# Kinase suppressor of ras 2 (Ksr2) in Rattus norvegicus

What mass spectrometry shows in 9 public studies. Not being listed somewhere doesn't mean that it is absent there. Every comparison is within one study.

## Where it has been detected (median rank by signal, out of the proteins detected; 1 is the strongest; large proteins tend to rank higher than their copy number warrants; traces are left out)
- hippocampus | #2700 of 8000 (3 studies, 2500 to 4200)
- nucleus accumbens | #3100 of 5900 (2 studies, 1200 to 5000)
- frontal cortex | #4100 of 6700 (1 study)
- neurointermediate lobe of pituitary | #4500 of 7300 (2 studies, 4200 to 4700)
- INS-1E cells | #6500 of 10000 (1 study)

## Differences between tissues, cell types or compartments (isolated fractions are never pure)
- cytoplasm vs total lysate, in Rattus norvegicus INS-1E cells: 1.7-fold higher (n=3)